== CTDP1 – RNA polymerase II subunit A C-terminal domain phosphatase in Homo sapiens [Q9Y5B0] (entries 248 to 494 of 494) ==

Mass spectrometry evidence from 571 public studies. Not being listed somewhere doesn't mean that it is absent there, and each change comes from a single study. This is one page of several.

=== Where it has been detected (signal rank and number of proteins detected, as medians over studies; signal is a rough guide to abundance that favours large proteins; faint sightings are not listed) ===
• JHOC-5 cells  rank 3500 of 6900 (2 studies, 3400 to 3700)
• MCF10A cells  rank 3600 of 7200 (5 studies, 1100 to 4100)
• iPSC-derived microglia  rank 3500 of 6700 (2 studies, 3100 to 3900)
• aortic smooth muscle cells  rank 3100 of 5300 (1 study)
• cortical organoids  rank 3000 of 4900 (1 study)
• SW1463 cells  rank 4000 of 8600 (1 study)
• SK-MEL-147 cells  rank 3800 of 8000 (1 study)
• NCI-H2030 cells  rank 3200 of 5600 (2 studies, 3100 to 3400)
• SUM159PT cells  rank 3200 of 5600 (5 studies, 3100 to 3400)
• tonsil  rank 3000 of 5000 (1 study)
• HEK293 cells  rank 3700 of 7100 (27 studies, middle half 2600 to 4200)
• SK-MEL-239 cells  rank 3000 of 4700 (1 study)
• brain endothelial cells  rank 4000 of 8500 (1 study)
• Huh7 cells (Homo sapiens with MERS coronavirus)  rank 3600 of 6900 (1 study)
• U251 cells  rank 3600 of 6600 (2 studies, 2900 to 4200)
• 293T cells (Homo sapiens with Severe acute respiratory syndrome coronavirus 2)  rank 3800 of 7600 (1 study)
• mesangial cells  rank 3600 of 6800 (1 study)
• 293T cells  rank 3800 of 7600 (1 study)
• Huh7 cells (Homo sapiens with Severe acute respiratory syndrome coronavirus 2)  rank 3400 of 5900 (2 studies, 2500 to 4200)
• blood outgrowth endothelial cells  rank 4000 of 8300 (1 study)
• SH-SY5Y cells  rank 3800 of 7500 (11 studies, middle half 3600 to 4500)
• lung endothelial cells  rank 4100 of 8500 (1 study)
• SK-N-SH cells (Homo sapiens with Severe acute respiratory syndrome coronavirus 2)  rank 3000 of 4600 (1 study)
• pancreatic neuroendocrine neoplasm  rank 3700 of 7000 (1 study)
• HUVEC  rank 3800 of 7500 (4 studies, 3400 to 4100)
• differentiated neural progenitor cells  rank 3400 of 5900 (1 study)
• aortic endothelial cells  rank 4100 of 8600 (1 study)
• TIG-3 cells  rank 3600 of 6700 (1 study)
• giant cell tumor of bone cells  rank 3800 of 7000 (1 study)
• kidney endothelial cells  rank 4100 of 8500 (1 study)
• MCF-7 cells  rank 3800 of 7200 (13 studies, middle half 3100 to 4000)
• HUVEC-CS cells  rank 3500 of 5900 (1 study)
• retinal pigment epithelium  rank 3800 of 7100 (1 study)
• NCI-H1975 cells  rank 4000 of 7900 (1 study)
• HT-29 cells  rank 4100 of 8300 (4 studies, 3900 to 4600)
• liver endothelial cells  rank 4100 of 8400 (1 study)
• cardiac organoids  rank 3700 of 6600 (1 study)
• WM239A cells  rank 3800 of 7200 (1 study)
• MNT-1 cells  rank 3400 of 5800 (2 studies, 2300 to 4600)
• NT2-D1 cells  rank 3200 of 4800 (1 study)
• Huh7 cells  rank 4000 of 7600 (7 studies, 3200 to 5700)
• LS174T cells  rank 3100 of 4700 (2 studies, 2100 to 4200)
• glioblastoma cells  rank 3900 of 7200 (3 studies, 3800 to 4600)
• bronchial epithelial cells (Homo sapiens with Severe acute respiratory syndrome-related coronavirus)  rank 3400 of 5400 (1 study)
• MOLT-4 cells  rank 3400 of 5600 (2 studies, 2700 to 4100)
• KG-1a cells  rank 3500 of 6000 (1 study)
• bronchial epithelial cells (Homo sapiens with Severe acute respiratory syndrome coronavirus 2)  rank 3400 of 5400 (1 study)
• skin fibroblasts  rank 3500 of 5700 (3 studies, 2600 to 6100)
• hepatocytes  rank 3300 of 5100 (1 study)
• gastric cancer cell lines  rank 4000 of 7500 (1 study)
• neurons  rank 3500 of 5800 (1 study)
• 22Rv1 cells  rank 3600 of 5900 (2 studies, 3300 to 3800)
• osteosarcoma cells  rank 3900 of 7100 (1 study)
• telencephalic organoids  rank 3600 of 5900 (1 study)
• dermal lymphatic endothelial cells  rank 3200 of 4600 (1 study)
• low-grade serous ovarian carcinoma cell lines  rank 3500 of 5500 (1 study)
• hTERT RPE-1 cells  rank 4100 of 7800 (2 studies, 4100 to 4200)
• keratinocytes  rank 3300 of 4900 (1 study)
• HPAC cells  rank 3700 of 6100 (1 study)
• MDA-MB-468 cells  rank 3800 of 6700 (3 studies, 3800 to 4000)
• NB1 cells  rank 4300 of 8300 (2 studies, 3800 to 4800)
• neural stem cells  rank 4300 of 8400 (2 studies, 4100 to 4500)
• DKFZ-BT40 cells  rank 3500 of 5600 (1 study)
• ovarian tumor  rank 4300 of 8100 (2 studies, 3200 to 5300)
• double-positive cells  rank 3600 of 5800 (1 study)
• breast  rank 3600 of 5900 (1 study)
• KMS-34 cells  rank 3200 of 4700 (1 study)
• A375 cells  rank 3800 of 6500 (8 studies, middle half 3200 to 3900)
• bronchial epithelial cells  rank 3500 of 5500 (1 study)
• lung tumor  rank 3600 of 5800 (2 studies, 3300 to 4000)
• DU145 cells  rank 3800 of 6200 (2 studies, 3300 to 4200)
• RPMI-8226 cells  rank 3800 of 6200 (2 studies, 3300 to 4200)
• monocyte-derived macrophages  rank 3600 of 5800 (2 studies, 3400 to 3900)
• DAOY cells  rank 4000 of 7000 (1 study)
• SW620 cells  rank 4100 of 7300 (2 studies, 3800 to 4400)
• cardiac endothelial cells  rank 4400 of 8400 (1 study)
• kidney tubulointerstitium  rank 3900 of 6800 (1 study)
• pericytes (Homo sapiens with Severe acute respiratory syndrome coronavirus 2)  rank 3900 of 6500 (1 study)
• induced hepatocytes  rank 3700 of 5900 (1 study)
• QBI-293 cells  rank 4000 of 7000 (1 study)
• SW480 cells  rank 4100 of 7400 (6 studies, 2300 to 5900)
• SNU-C5 cells (Homo sapiens with Escherichia coli)  rank 4600 of 9100 (1 study)
• THP-1 macrophages  rank 3600 of 5600 (3 studies, 2000 to 3900)
• SK-N-BE(2) cells (Homo sapiens with Human alphaherpesvirus 3)  rank 3600 of 5600 (1 study)
• HEK293 Flp-In cells  rank 4500 of 8400 (1 study)
• iPSC-derived myoblasts  rank 3700 of 5700 (1 study)
• pericytes (Homo sapiens with Human immunodeficiency virus 1 with Severe acute respiratory syndrome coronavirus 2)  rank 4000 of 6500 (1 study)
• SNU-C5 cells  rank 4400 of 8000 (1 study)
• H460 cells  rank 4000 of 6500 (1 study)
• brain organoids (Homo sapiens with Oropouche virus)  rank 3600 of 5200 (1 study)
• endothelial colony forming cells  rank 4500 of 8300 (1 study)
• valve interstitial cells  rank 4300 of 7600 (1 study)
• sperm  rank 3900 of 6300 (2 studies, 2800 to 5100)
• HAP1 cells  rank 4200 of 7100 (9 studies, middle half 3600 to 4400)
• iPSC-derived endothelial cells  rank 4100 of 6700 (1 study)
• KM12L4a cells  rank 3800 of 5600 (1 study)
• pericytes  rank 4000 of 6500 (1 study)
• Caco-2 cells (Homo sapiens with Severe acute respiratory syndrome coronavirus 2)  rank 4300 of 7400 (1 study)
• transplanted colon organoids  rank 4200 of 6700 (1 study)
• GP2d cells  rank 4000 of 6200 (1 study)
• HEL cells  rank 3800 of 5500 (1 study)
• pancreas  rank 4000 of 6200 (1 study)
• BJ-5ta cells  rank 4100 of 6400 (1 study)
• synovial fibroblasts  rank 3900 of 6000 (1 study)
• pelvis  rank 3800 of 5400 (1 study)
• iPSC-derived astrocytes (Homo sapiens with JC polyomavirus)  rank 4500 of 7600 (1 study)
• jejunal enteroids  rank 4200 of 6700 (1 study)
• pelvis bone marrow  rank 3800 of 5500 (1 study)
• blastocyst  rank 3900 of 5800 (1 study)
• T47D cells  rank 3900 of 5600 (3 studies, 2800 to 3900)
• SaOS-2 cells  rank 4300 of 7000 (1 study)
• foreskin fibroblasts  rank 4400 of 7200 (1 study)
• bone marrow mesenchymal stem cells  rank 4400 of 7100 (1 study)
• SK-N-BE(2) cells  rank 4200 of 6600 (2 studies, 3900 to 4600)
• RCC4 cells  rank 4200 of 6300 (1 study)
• OV81.2 cells  rank 4500 of 7200 (1 study)
• A549-hACE2 cells (Homo sapiens with Severe acute respiratory syndrome coronavirus 2)  rank 4300 of 6700 (1 study)
• Calu-3 cells (Homo sapiens with Severe acute respiratory syndrome coronavirus 2)  rank 4500 of 7400 (3 studies, 4100 to 4800)
• OECM-1 cells  rank 4300 of 6700 (1 study)
• enteroids  rank 4200 of 6300 (1 study)
• dermal fibroblasts  rank 4300 of 6400 (3 studies, 3700 to 5300)
• A549-hACE2 cells  rank 4400 of 6700 (1 study)
• microglia  rank 4600 of 7200 (1 study)
• 2-cell embryo  rank 4200 of 6100 (1 study)
• Calu-3 cells  rank 4600 of 7400 (2 studies, 4500 to 4800)
• jejunal enterocytes  rank 4200 of 6200 (1 study)
• liver metastasis  rank 4500 of 7000 (1 study)
• jejunal mucosa  rank 4400 of 6400 (1 study)
• KM12SM cells  rank 4400 of 6700 (1 study)
• skin organoid epidermis  rank 4600 of 7100 (1 study)
• Huh7 cells (Homo sapiens with SARS coronavirus)  rank 4400 of 6500 (1 study)
• Flp-In 293 cells  rank 4800 of 7700 (1 study)
• T-REx-293 cells  rank 5200 of 8900 (1 study)
• OVCAR-8 cells  rank 4400 of 6300 (2 studies, 4200 to 4600)
• TT cells  rank 5000 of 8100 (1 study)
• cervical squamous cell carcinoma cells  rank 4400 of 6300 (1 study)
• choroid plexus organoids  rank 4400 of 6300 (1 study)
• iPSC-derived dopaminergic neurons  rank 5300 of 8800 (1 study)
• LNCaP cells  rank 4600 of 6600 (3 studies, 3000 to 5000)
• H441 cells  rank 5000 of 7700 (2 studies, 4800 to 5200)
• metastatic pancreatic ductal adenocarcinoma tumor  rank 4800 of 7000 (1 study)
• VCaP cells  rank 4800 of 7100 (1 study)
• osteoblasts  rank 4800 of 7100 (1 study)
• BT-20 cells  rank 5200 of 8100 (1 study)
• prefrontal cortex  rank 5300 of 8500 (1 study)
• head and neck squamous cell carcinoma tumor  rank 5700 of 9200 (1 study)
• COR-L24 cells  rank 5600 of 8500 (1 study)
• KYSE-270 cells  rank 5600 of 8300 (1 study)
• Flp-In T-REx 293 cells  rank 5700 of 8300 (1 study)
• iPSC-derived macrophages  rank 6000 of 9100 (1 study)
• mammary xenograft tumor (Homo sapiens with Mus musculus)  rank 5700 of 8300 (1 study)

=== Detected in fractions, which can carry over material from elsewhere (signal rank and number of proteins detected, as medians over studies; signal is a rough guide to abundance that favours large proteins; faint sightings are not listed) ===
• Huh7 cells, cytoplasm  rank 810 of 5700 (1 study)
• fibroblasts, cytosol  rank 1700 of 6100 (1 study)
• fibroblasts, cytosol (Homo sapiens with Murine respirovirus)  rank 1600 of 5900 (1 study)
• fibroblasts, nucleus  rank 1800 of 6600 (1 study)
• cerebral cortex, microvessels  rank 1800 of 6100 (1 study)
• fibroblasts, nucleus (Homo sapiens with Murine respirovirus)  rank 1900 of 6600 (1 study)

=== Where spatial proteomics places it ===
• cytosol  U2OS cells, Flp-In 293 cells, HEK293 cells, A549 cells
• nucleus  NCI-H1568 cells, NCI-H1975 cells, NCI-H2009 cells, NCI-H727 cells
• nucleosol  HCC827 cells, MCF7 cells, NCI-H322 cells

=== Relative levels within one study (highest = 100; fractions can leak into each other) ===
• HCC1143 cells 100, HCC38 cells 77, CAL-51 cells 61, MCF7 cells 47, down to MDA-MB-157 cells 36
• induced pluripotent stem cells 100, embryoid bodies 93, foreskin fibroblasts 54
• induced pluripotent stem cells 100, RKO cells 64, HT-29 cells 49
• EOL-1 cells 100, HL-60 cells 99, MM1 cells 92, OCI-AML5 cells 84, down to KG-1a cells 26
• G-361 cells 100, A375 cells 46, SH-4 cells 46, SK-MEL-3 cells 43, down to SK-MEL-1 cells 42
• MHH-CALL-2 cells 100, MHH-CALL-4 cells 97, NALM-16 cells 96, Kasumi-10 cells 90, down to ALL-PO cells 47
• Jurkat cells 100, SK-N-AS cells 83, HEK293T cells 54, CAL-33 cells 41
• HCT116 cells 100, U2OS cells 86, RPE1 cells 56, HEK293T cells 56
• Jurkat cells 100, A431 cells 73, SK-MEL-2 cells 70, BLM cells 64, down to K562 cells 34
• PANC-1 cells 100, MIA PaCa-2 cells 87, HPAC cells 36, Panc 10.05 cells 14, down to AsPC-1 cells 6
• PANC-1 and stellate cell co-culture 100, PANC-1 cells 91
• fractions of neural stem cells: cytosol 100, whole 76, nucleus 29

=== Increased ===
• human 22Rv1 prostate cancer cells vs human RWPE-1 benign prostate epithelial cells | 22Rv1 prostate cancer cells vs benign RWPE-1 cells, both in MEM | 2× (n=3)
• primary human brain astrocytes cultured from healthy cortical tissue | SARS-CoV-2 infection vs mock | 1.3× (n=3)
• primary human brain astrocytes cultured from healthy cortical tissue | HIV-1 and SARS-CoV-2 co-infection vs mock | 1.4× (n=3)
• surgically resected breast tissue from patients with triple-negative breast cancer | triple-negative breast tumor vs matched adjacent non-tumor tissue | 1.8× (n=9)
• human HCT116 colorectal cancer cells | BRG1 knockout after 8 months vs early time point | 1.7× (n=2)
• hepatic progenitor cells (day 9 of differentiation) derived from human embryonic stem cells | HNF4A DNA-binding domain deletion vs wild type, at day 9 | 1.9× (n=4)
• human induced pluripotent stem cells 201B7 vs human dermal fibroblasts HDF1388 in culture | iPSC 201B7 vs parental dermal fibroblasts | 2.6× (n=3)
• liver tissue from patients with hepatocellular carcinoma | hepatocellular carcinoma tumor vs adjacent non-tumor tissue | 1.8× (n=124)
• human PaTu-8902 pancreatic cancer cells | 5 uM brequinar (7 days) vs DMSO | 1.5× (n=3)
• human PC3 prostate cancer cells vs human RWPE-1 benign prostate epithelial cells | PC3 prostate cancer cells vs benign RWPE-1 cells, both in MEM | 1.9× (n=3)
• human SH-SY5Y neuroblastoma cells | differentiated vs undifferentiated, wild type | 1.5× (n=3)
• human WaGa Merkel cell carcinoma cells | TA shRNA knockdown vs wild type (10 days) | 1.5× (n=3)

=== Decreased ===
• migrasomes purified from human 786-O renal carcinoma cells | ITM2B knockdown vs control | 1.7× (n=3)
• 10-week cortical organoids differentiated from human induced pluripotent stem cells vs human induced pluripotent stem cells (UCLiOO017-A-1 line) | cortical organoids (IDMA medium) vs undifferentiated iPSCs | 4.2× (n=3)
• 10-week cortical organoids differentiated from human induced pluripotent stem cells vs human induced pluripotent stem cells (UCLiOO017-A-1 line) | cortical organoids (BrainPhys medium) vs undifferentiated iPSCs | 4.4× (n=3)
• laser-microdissected epithelial cells from human fallopian tube lesions and high-grade serous carcinoma | STIL vs FOXJ1-negative epithelium | 1.5× (n=8)
• hepatic progenitor cells (day 9 of differentiation) derived from human embryonic stem cells | HNF4A SUMO consensus motif mutant (K365R, D367A) vs wild type, at day 9 | 3.3× (n=4)
• human HL-60 acute myeloid leukemia cells | venetoclax-azacitidine resistant subline vs parental | 2.7× (n=4)
• induced hepatocytes differentiated from human iPSCs in culture vs human induced pluripotent stem cells | induced hepatocytes vs iPSCs, both control | 2.3× (n=5)
• human hiPSC-derived Ngn2-induced neurons vs human hiPSCs | Ngn2-induced neurons (18 days) vs hiPSCs | 2.4× (n=2)
• H9 human embryonic stem cells differentiating into induced neurons by NGN2 induction | day 6 vs day 0 of neuronal differentiation | 1.3× (n=2)
• H9 human embryonic stem cells differentiating into induced neurons by NGN2 induction | day 12 vs day 0 of neuronal differentiation | 1.5× (n=2)
• day-12 induced neurons derived from human H9 embryonic stem cells | ATG12 knockout vs wild type | 1.3× (n=3)
• human iPSC-derived NGN2-induced glial-free excitatory neurons (igNeurons) differentiated from iPSCs | day 40 neurons vs undifferentiated iPSCs | quantified only in iPSC day 0 (n=3)
• human KOLF2.1J iPSCs differentiated into neurons in culture | day 7 of neuronal differentiation vs undifferentiated iPSCs | 1.7× (n=5)
• human KOLF2.1J iPSCs differentiated into neurons in culture | day 10 of neuronal differentiation vs undifferentiated iPSCs | 2× (n=5)
• human KOLF2.1J iPSCs differentiated into neurons in culture | day 14 of neuronal differentiation vs undifferentiated iPSCs | 2.6× (n=5)
• human KOLF2.1J iPSCs differentiated into neurons in culture | day 21 of neuronal differentiation vs undifferentiated iPSCs | 2.9× (n=5)
• human KOLF2.1J iPSCs differentiated into neurons in culture | day 28 of neuronal differentiation vs undifferentiated iPSCs | 3× (n=5)
• human NGN3-inducible iPSC-derived neurons (NGN3m line) differentiated in culture | day 5 vs day 0 of doxycycline-induced NGN3 differentiation | 1.8× (n=3)
• human Ff-I01 iPSCs differentiated into hepatocyte-like cells in 2D culture | day 7 of differentiation vs day 0 iPSCs | 1.4× (n=3)
• human Ff-I01 iPSCs differentiated into hepatocyte-like cells in 2D culture | day 9 of differentiation vs day 0 iPSCs | 1.7× (n=3)
• human Ff-I01 iPSCs differentiated into hepatocyte-like cells in 2D culture | day 11 of differentiation vs day 0 iPSCs | 2× (n=3)
• human Ff-I01 iPSCs differentiated into hepatocyte-like cells in 2D culture | day 13 of differentiation vs day 0 iPSCs | 2.4× (n=3); this study has 2 more such comparisons
• NP-40-soluble proteins of human K562 cells | heat shock (0 h recovery) vs mock shock | 1.6× (n=3)
• NP-40-soluble proteins of human K562 cells | heat shock (1 h recovery) vs mock shock | 1.4× (n=3)
• NP-40-soluble proteins of human K562 cells | heat shock (2 h recovery) vs mock shock | 1.4× (n=3)
• human MCF7 breast cancer cells | long-term estrogen-deprived (LTED) vs parental, both serum-starved and unstimulated | 1.6× (n=3)
• human MCF7 breast cancer cells | long-term estrogen-deprived (LTED) cells in their own estrogen-free medium vs parental cells in normal medium | 1.5× (n=3)
• human MCF7 breast cancer cells | long-term estrogen deprivation vs parental regular medium | 1.7× (n=3)
• human ReNcell neural stem cells differentiated into neurons | day 18 vs day 0 of neuronal induction, 2D culture | 1.4× (n=2)
• human SH-SY5Y neuroblastoma cells | retinoic acid in 10% FBS for 6 days vs undifferentiated | 2× (n=3)
• human U251 glioblastoma cells | 10 µM L41 (72 h) vs untreated | 1.6× (n=3)

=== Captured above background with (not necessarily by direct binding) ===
• GFP-Trap pull-downs from human cells expressing GFP-RPB1 | GFP-RPB1 pull-down vs blocked beads, UV-irradiated wild-type cells | quantified only in WT UV (n=4)
• RNA-binding protein pull-downs from human Jurkat T cells co-incubated with EVs from RBE cells | EV RNA-tagged pull-down vs control, 1 h co-incubation | 2× (n=3)
• RNA-binding protein pull-downs from human Jurkat T cells co-incubated with EVs from RBE cells | EV RNA-tagged pull-down vs control, 3 h co-incubation | 3.3× (n=3)
• anti-HA pull-downs of the chromatin fraction from human U2OS SPT6-AID cells | HA-RPB3 pull-down vs untagged control pull-down | quantified only in HA-RPB3 control (n=3)
• streptavidin pull-downs from human U2OS Flp-In T-REx cells expressing TurboID fusions, induced with tetracycline for 24 h | TurboID-TAp53β pull-down vs TurboID alone | 3.8× (n=3)
• streptavidin pull-downs from human U2OS Flp-In T-REx cells expressing TurboID fusions, induced with tetracycline for 24 h | TurboID-Δ40p53α pull-down vs TurboID alone | 4.3× (n=3)

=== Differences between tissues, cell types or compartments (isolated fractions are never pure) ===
• laser-microdissected epithelial cells from human fallopian tube lesions and high-grade serous carcinoma | FOXJ1-positive vs FOXJ1-negative epithelium | 1.7× higher (n=25)
• Homo sapiens | fibroblasts vs iPSCs | 1.8× lower (n=3)
• Homo sapiens | foreskin fibroblasts vs H9 embryonic stem cells | 1.3× lower (n=3)
• Homo sapiens | foreskin fibroblasts vs HS980 embryonic stem cells | 1.5× lower (n=3)
• Homo sapiens | HLE cells vs PH5CH hepatocytes | 1.8× higher (n=3)
• Homo sapiens | HT-29 cells vs iPSCs | 2× lower (n=3)
• human neural stem cells | nucleus vs whole cell input | 2.5× lower (n=4)
• human neural stem cells | nucleus vs cytosol | 3.5× lower (n=4)
• Homo sapiens | RKO cells vs iPSCs | 1.5× lower (n=3)

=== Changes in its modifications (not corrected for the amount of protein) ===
• S395 phosphorylation (Q9Y5B0): human T24 bladder cancer cells | hypoxia and glucose deprivation vs normoxia and glucose-replete | 1.8× higher (n=3)
• S456 phosphorylation (Q9Y5B0): human PANC-1 pancreatic carcinoma cells | vvDD-IL2 vaccinia virus infection vs mock | 1.6× lower (n=4)
• S740 phosphorylation (Q9Y5B0): human RPE1 epithelial cells | DYRK1B-SFB overexpression (doxycycline, 36 h) vs DYRK1B control line | 1.7× higher (n=2)
• S740 phosphorylation (Q9Y5B0): human U251 glioblastoma cells | 10 µM L41 (72 h) vs untreated | 1.6× lower (n=4)
• S740 phosphorylation (Q9Y5B0): human U251 glioblastoma cells | 10 µM ALGERNON (72 h) vs untreated | 1.8× lower (n=4)
• S839 phosphorylation (Q9Y5B0): human DLD-1 cells | 10% serum (10 min) vs untreated | 1.8× higher (n=4)
• S839 phosphorylation (Q9Y5B0): human HaCaT cells | 10% serum (10 min) vs untreated | 6.1× higher (n=4)
• S839 phosphorylation (Q9Y5B0): human HepG2 cells | 10% serum (10 min) vs untreated | 1.6× higher (n=4)
• S839 phosphorylation (Q9Y5B0): human MIA PaCa-2 cells | 10% serum (10 min) vs untreated | 1.6× higher (n=4)
• S841 phosphorylation (Q9Y5B0): human HaCaT cells | 10% serum (10 min) vs untreated | 7.7× higher (n=4)
• S869 phosphorylation (Q9Y5B0): human MIA PaCa-2 pancreatic cancer cells | MRTX1257 (24 h) vs DMSO | 1.5× higher (n=4)
• S872 phosphorylation (Q9Y5B0): human OVCAR5 ovarian cancer cells | cisplatin for 24 h vs untreated, V5-CT45 cells | 1.9× lower (n=4)
• S872 phosphorylation (Q9Y5B0): human SW837 colorectal cancer cells | MRTX1257 (72 h) vs DMSO | 2.1× higher (n=4)
• S904 phosphorylation (Q9Y5B0): human pluripotent stem cells differentiating into cerebral organoids | 8 days vs 0 min of differentiation | 1.6× lower (n=4)
• S908 phosphorylation (Q9Y5B0): human D425 medulloblastoma cells | Prostetin (250 nM, 1 h) vs DMSO, both stimulated with bFGF | 1.4× lower (n=3)
• T753 phosphorylation (Q9Y5B0): human RPE-1 retinal pigment epithelial cells | DYRK1A(WT)-SFB overexpression vs parental | 2.5× higher (n=4)
• T753 phosphorylation (Q9Y5B0): human RPE-1 retinal pigment epithelial cells | kinase-dead DYRK1A(K188R)-SFB vs wild-type DYRK1A-SFB overexpression | 3.8× lower (n=4)